VASP, Vasodilator stimulated phosphoprotein in Sus scrofa

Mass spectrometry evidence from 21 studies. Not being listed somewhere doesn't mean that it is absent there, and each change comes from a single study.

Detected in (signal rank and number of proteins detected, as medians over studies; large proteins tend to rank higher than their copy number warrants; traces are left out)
• lung	#390 of 4600 (1 study)
• airway leukocytes	#300 of 2400 (1 study)
• lung lower lobe	#520 of 3200 (1 study)
• lung upper lobe	#540 of 2900 (1 study)
• pancreatic ductal organoids	#970 of 8300 (1 study)
• lung	#800 of 4200 (2 studies, 600 to 1000)
• IPEC-J2 cells	#570 of 2000 (1 study)
• IPEC-J2 cells (Sus scrofa with Salmonella enterica)	#670 of 2100 (1 study)
• anterior pituitary cells	#1200 of 6400 (1 study)
• endometrium	#1200 of 5100 (1 study)
• blood plasma	#520 of 1000 (1 study)
• distal colon	#1000 of 3200 (1 study)
• cecum	#1300 of 3500 (1 study)
• jejunum (Sus scrofa domesticus with Porcine epidemic diarrhea virus)	#770 of 1300 (1 study)
• jejunum	#850 of 1300 (1 study)
• granulosa cells	#1400 of 3100 (1 study)
• liver	#1900 of 5600 (1 study)
• glomerulus	#950 of 1400 (1 study)
• ileum	#1600 of 3300 (1 study)
• pancreas	#2400 of 6500 (2 studies, 1700 to 3000)
• artery	#1400 of 2100 (1 study)
• jejunum	#1800 of 3500 (1 study)
• duodenum	#1800 of 3500 (1 study)
• heart left ventricle	#2000 of 3500 (1 study)
• proximal colon	#2300 of 3500 (1 study)
• cerebral cortex	#3100 of 4600 (1 study)

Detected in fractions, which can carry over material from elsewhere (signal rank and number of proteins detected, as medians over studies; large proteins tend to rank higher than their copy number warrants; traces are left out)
• small intestine, decellularized extracellular matrix	#200 of 730 (1 study)

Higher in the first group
• skeletal muscle (tibialis cranialis) of 3.5-month-old pigs | Duchenne muscular dystrophy model (DMD exon 52 deletion) vs wild type | 2-fold (n=3)